Ig-like domain-containing protein (A0A3Q1LPG0) in Bos taurus

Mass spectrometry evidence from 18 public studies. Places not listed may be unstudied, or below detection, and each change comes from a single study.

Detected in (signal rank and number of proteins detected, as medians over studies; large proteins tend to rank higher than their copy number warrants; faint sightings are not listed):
* Brie cheese (microbial community with Bos taurus) | #15 of 1400 (1 study)
* kefir (microbial community with Bos taurus) | #18 of 390 (1 study)
* cottage cheese (microbial community with Bos taurus) | #38 of 700 (1 study)
* blood plasma | #22 of 220 (2 studies, 10 to 35)
* yogurt (microbial community with Bos taurus) | #71 of 580 (1 study)
* milk | #80 of 400 (3 studies, 12 to 190)
* sour cream (microbial community with Bos taurus) | #92 of 400 (1 study)
* milk (Bos mutus with Bos taurus) | #120 of 410 (1 study)
* corpus luteum | #370 of 1700 (1 study)
* 4-6 cell embryo | #460 of 1600 (1 study)
* cerebral cortex | #660 of 1200 (1 study)
* embryo | #830 of 1700 (1 study)
* blastocyst | #960 of 2200 (2 studies, 840 to 1100)
* kidney | #2100 of 5200 (1 study)
* submandibular gland | #2100 of 3100 (1 study)

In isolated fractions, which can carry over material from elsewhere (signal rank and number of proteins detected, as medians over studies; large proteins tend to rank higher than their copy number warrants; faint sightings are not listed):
* infant formula, extracellular vesicles | #43 of 480 (1 study)
* ovarian medulla, decellularized extracellular matrix | #240 of 2200 (1 study)
* milk, extracellular vesicles | #120 of 490 (1 study)
* endometrium, decellularized extracellular matrix | #250 of 1900 (1 study)
* blood serum, filter-retained particles | #190 of 1100 (1 study)
* bone, guanidine HCl extract | #180 of 620 (1 study)
* uterine fluid, extracellular vesicles | #350 of 2100 (1 study)
* oviduct, decellularized extracellular matrix | #520 of 2500 (1 study)
* ovarian cortex, decellularized extracellular matrix | #480 of 1900 (1 study)

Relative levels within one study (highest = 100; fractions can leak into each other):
* ovarian medulla decellularized extracellular matrix 100, endometrium decellularized extracellular matrix 63, oviduct decellularized extracellular matrix 41, ovarian cortex decellularized extracellular matrix 37

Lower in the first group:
* estrous cycle day 8-12 vs day 5-7 — corpus luteum of German Fleckvieh dairy cows — 1.7-fold (n=8)

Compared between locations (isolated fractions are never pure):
* endometrium vs oviduct — Bos taurus decellularized extracellular matrix — 1.5-fold higher (n=10)
* ovarian cortex vs ovarian medulla — Bos taurus decellularized extracellular matrix — 2.6-fold lower (n=10)